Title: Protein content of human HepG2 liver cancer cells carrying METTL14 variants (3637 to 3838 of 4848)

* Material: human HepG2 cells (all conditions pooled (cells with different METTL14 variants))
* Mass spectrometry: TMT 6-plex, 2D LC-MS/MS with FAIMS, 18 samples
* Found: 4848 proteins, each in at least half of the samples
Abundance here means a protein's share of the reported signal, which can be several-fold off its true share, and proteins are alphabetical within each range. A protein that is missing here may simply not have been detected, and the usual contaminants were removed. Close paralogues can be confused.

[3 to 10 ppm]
symbol,protein_name
ABCD1,ATP-binding cassette sub-family D member 1
ABI1,Abl interactor 1
ADO,2-aminoethanethiol dioxygenase
ALKBH6,Probable RNA/DNA demethylase ALKBH6
ANAPC2,Anaphase-promoting complex subunit 2
APOC3,Apolipoprotein C-III
ARAF/RAF1,Serine/threonine-protein kinase A-Raf
ARRB2,Beta-arrestin-2
ATG12,Ubiquitin-like protein ATG12
ATRX,Transcriptional regulator ATRX
AUH,"Methylglutaconyl-CoA hydratase, mitochondrial"
AVL9,Late secretory pathway protein AVL9 homolog
B4GALT1,"Beta-1,4-galactosyltransferase 1"
B4GAT1,"Beta-1,4-glucuronyltransferase 1"
BCKDK,Branched-chain alpha-ketoacid dehydrogenase kinase
BCL10,B-cell lymphoma/leukemia 10
BNIP1,Vesicle transport protein SEC20
BRK1,Protein BRICK1
BUD23,18S rRNA (guanine-N(7))-methyltransferase
C11orf98,Uncharacterized protein C11orf98
CASP2,Caspase-2
CCNH,Cyclin-H
CDAN1,Codanin-1
CDC123,Translation initiation factor eIF2 assembly protein
CDC42BPB,Serine/threonine-protein kinase MRCK beta
CDC42EP1,Cdc42 effector protein 1
CDKN2A,Cyclin-dependent kinase inhibitor 2A
CELF1,CUGBP Elav-like family member 1
CEP170,Centrosomal protein of 170 kDa
CLCN7,H(+)/Cl(-) exchange transporter 7
CLDN6,Claudin-6
CLN5,Bis(monoacylglycero)phosphate synthase CLN5
CMC1,COX assembly mitochondrial protein homolog
CNPY4,Protein canopy homolog 4
CUSTOS,Protein CUSTOS
CYB5R1,NADH-cytochrome b5 reductase 1
DDX52,Probable ATP-dependent RNA helicase DDX52
DGUOK,"Deoxyguanosine kinase, mitochondrial"
DHX29,ATP-dependent RNA helicase DHX29
DIMT1,Dimethyladenosine transferase
DNAJB4,DnaJ homolog subfamily B member 4
DNAJC2,DnaJ homolog subfamily C member 2
DNAJC21,DnaJ homolog subfamily C member 21
DNMT1,DNA (cytosine-5)-methyltransferase 1
DOCK5,Dedicator of cytokinesis protein 5
DPH6,Diphthine--ammonia ligase
DUSP12,Dual specificity protein phosphatase 12
DVL2,Segment polarity protein dishevelled homolog DVL-2
DYM,Dymeclin
EDC3,Enhancer of mRNA-decapping protein 3
EGFR,Epidermal growth factor receptor
EGLN1,Egl nine homolog 1
EI24,Etoposide-induced protein 2.4 homolog
EIF1AD,Probable RNA-binding protein EIF1AD
EIF4G3,Eukaryotic translation initiation factor 4 gamma 3
ENDOD1,Endonuclease domain-containing 1 protein
ERCC2,General transcription and DNA repair factor IIH helicase subunit XPD
ERI3,ERI1 exoribonuclease 3
ETFDH,"Electron transfer flavoprotein-ubiquinone oxidoreductase, mitochondrial"
EXOSC5,Exosome complex component RRP46
FCHO2,F-BAR domain only protein 2
FLVCR1,Choline/ethanolamine transporter FLVCR1
FMNL2,Formin-like protein 2
GATD1,Glutamine amidotransferase-like class 1 domain-containing protein 1
GEMIN6,Gem-associated protein 6
GIPC1,PDZ domain-containing protein GIPC1
GLTP,Glycolipid transfer protein
GLYCTK,Glycerate kinase
GPATCH8,G patch domain-containing protein 8
GPR107,Protein GPR107
GPX7,Glutathione peroxidase 7
GRK2/GRK3,Beta-adrenergic receptor kinase 1
GRN,Progranulin
GTF2A1,Transcription initiation factor IIA subunit 1
GTF3C4,General transcription factor 3C polypeptide 4
HDAC4,Histone deacetylase 4
HEATR3,HEAT repeat-containing protein 3
HMGB3,High mobility group protein B3
IFI35,Interferon-induced 35 kDa protein
KIF16B,Kinesin-like protein KIF16B
KLHDC2,Kelch domain-containing protein 2
KLHL14,Kelch-like protein 14
KYAT1,Kynurenine--oxoglutarate transaminase 1
LRSAM1,E3 ubiquitin-protein ligase LRSAM1
MAEA,E3 ubiquitin-protein transferase MAEA
METTL16,RNA N(6)-adenosine-methyltransferase METTL16
MFN2,Mitofusin-2
MKLN1,Muskelin
MKRN2,E3 ubiquitin-protein ligase makorin-2
MRPS14,Small ribosomal subunit protein uS14m
MSTO1,Protein misato homolog 1
MTM1,Myotubularin
MTO1,"5-taurinomethyluridine-[tRNA] synthase subunit MTO1, mitochondrial"
MVB12B,Multivesicular body subunit 12B
MYORG,Myogenesis-regulating glycosidase
NAA25,"N-alpha-acetyltransferase 25, NatB auxiliary subunit"
NAV2,Neuron navigator 2
NAXD,ATP-dependent (S)-NAD(P)H-hydrate dehydratase
NDUFA9,"NADH dehydrogenase [ubiquinone] 1 alpha subcomplex subunit 9, mitochondrial"
NGLY1,Peptide-N(4)-(N-acetyl-beta-glucosaminyl)asparagine amidase
NHERF2,Na(+)/H(+) exchange regulatory cofactor NHE-RF2
NIPSNAP3A/NIPSNAP3B,Protein NipSnap homolog 3A
NOP10,H/ACA ribonucleoprotein complex subunit 3
NR2C2AP,Nuclear receptor 2C2-associated protein
NUDT16,U8 snoRNA-decapping enzyme
PASK,PAS domain-containing serine/threonine-protein kinase
PDK1,"[Pyruvate dehydrogenase (acetyl-transferring)] kinase isozyme 1, mitochondrial"
PDLIM2,PDZ and LIM domain protein 2
PEX3,Peroxisomal biogenesis factor 3
PI4KA,Phosphatidylinositol 4-kinase alpha
PIGS,GPI-anchor transamidase component PIGS
PIK3C3,Phosphatidylinositol 3-kinase catalytic subunit type 3
PLCD1,"1-phosphatidylinositol 4,5-bisphosphate phosphodiesterase delta-1"
PLD3,5'-3' exonuclease PLD3
POLA1,DNA polymerase alpha catalytic subunit
POLDIP3,Polymerase delta-interacting protein 3
PON3,Serum paraoxonase/lactonase 3
PRKAR1B,cAMP-dependent protein kinase type I-beta regulatory subunit
PRRC2B,Protein PRRC2B
PTBP3,Polypyrimidine tract-binding protein 3
PTOV1,Prostate tumor-overexpressed gene 1 protein
PTPRF,Receptor-type tyrosine-protein phosphatase F
PYCARD,Apoptosis-associated speck-like protein containing a CARD
RAP1GAP,Rap1 GTPase-activating protein 1
RBM7,RNA-binding protein 7
RECQL,ATP-dependent DNA helicase Q1
RIPK2,Receptor-interacting serine/threonine-protein kinase 2
RPP40,Ribonuclease P protein subunit p40
RPRD2,Regulation of nuclear pre-mRNA domain-containing protein 2
RSPRY1,RING finger and SPRY domain-containing protein 1
SEPTIN11,Septin-11
SHCBP1,SHC SH2 domain-binding protein 1
SLC12A7,Solute carrier family 12 member 7
SMAD2/SMAD3,Mothers against decapentaplegic homolog 2
SMAP2,Stromal membrane-associated protein 2
SMNDC1,Survival of motor neuron-related-splicing factor 30
SMYD2,N-lysine methyltransferase SMYD2
SMYD3,Histone-lysine N-methyltransferase SMYD3
SNX17,Sorting nexin-17
SP100,Nuclear autoantigen Sp-100
SPATS1,Spermatogenesis-associated serine-rich protein 1
SPRYD7,SPRY domain-containing protein 7
STX10,Syntaxin-10
SUGCT,Succinyl-CoA:glutarate CoA-transferase
TAF15,TATA-binding protein-associated factor 2N
TEX2,Testis-expressed protein 2
TFIP11,Tuftelin-interacting protein 11
TMSB10,Thymosin beta-10
TRA2A,Transformer-2 protein homolog alpha
TRAM1,Translocating chain-associated membrane protein 1
TRUB2,"Pseudouridylate synthase TRUB2, mitochondrial"
TSC2,Tuberin
TSPAN9,Tetraspanin-9
TTC5,Tetratricopeptide repeat protein 5
TTI1,TELO2-interacting protein 1 homolog
TUT1,Speckle targeted PIP5K1A-regulated poly(A) polymerase
UBE2E1/UBE2E2/UBE2E3,Ubiquitin-conjugating enzyme E2 E1
UGT2B7,UDP-glucuronosyltransferase 2B7
VPS28,Vacuolar protein sorting-associated protein 28 homolog
VPS36,Vacuolar protein-sorting-associated protein 36
VTI1B,Vesicle transport through interaction with t-SNAREs homolog 1B
WDR81,WD repeat-containing protein 81
WDR91,WD repeat-containing protein 91
ZFR,Zinc finger RNA-binding protein
ZNG1A/ZNG1B/ZNG1E/…,Zinc-regulated GTPase metalloprotein activator 1A

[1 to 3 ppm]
gene,description
ADGRG6,Adhesion G-protein coupled receptor G6
CCDC124,Coiled-coil domain-containing protein 124
CHD1L,Chromodomain-helicase-DNA-binding protein 1-like
CLASP2,CLIP-associating protein 2
COX19,Cytochrome c oxidase assembly protein COX19
CTIF,CBP80/20-dependent translation initiation factor
ELMO2,Engulfment and cell motility protein 2
FKBP11,Peptidyl-prolyl cis-trans isomerase FKBP11
GABPB1,GA-binding protein subunit beta-1
GCKR,Glucokinase regulatory protein
GSTZ1,Maleylacetoacetate isomerase
LPCAT2,Lysophosphatidylcholine acyltransferase 2
MGAT2,"Alpha-1,6-mannosyl-glycoprotein 2-beta-N-acetylglucosaminyltransferase"
MPP7,MAGUK p55 subfamily member 7
MYO1E,Unconventional myosin-Ie
NCDN,Neurochondrin
NEK3,Serine/threonine-protein kinase Nek3
NSUN4,5-cytosine rRNA methyltransferase NSUN4
NUSAP1,Nucleolar and spindle-associated protein 1
PANK1,Pantothenate kinase 1
PNPLA6,Patatin-like phospholipase domain-containing protein 6
PRCC,Proline-rich protein PRCC
PRPF39,Pre-mRNA-processing factor 39
RBM12B,RNA-binding protein 12B
RBX1,E3 ubiquitin-protein ligase RBX1
SAC3D1,SAC3 domain-containing protein 1
SGSH,N-sulphoglucosamine sulphohydrolase
SHFL,Shiftless antiviral inhibitor of ribosomal frameshifting protein
SLC38A5,Sodium-coupled neutral amino acid transporter 5
TPX2,Targeting protein for Xklp2
VKORC1L1,Vitamin K epoxide reductase complex subunit 1-like protein 1
VPS37A,Vacuolar protein sorting-associated protein 37A
VPS51,Vacuolar protein sorting-associated protein 51 homolog
WASF2,Actin-binding protein WASF2
YIPF6,Protein YIPF6
YTHDC1,YTH domain-containing protein 1
ZNHIT6,Box C/D snoRNA protein 1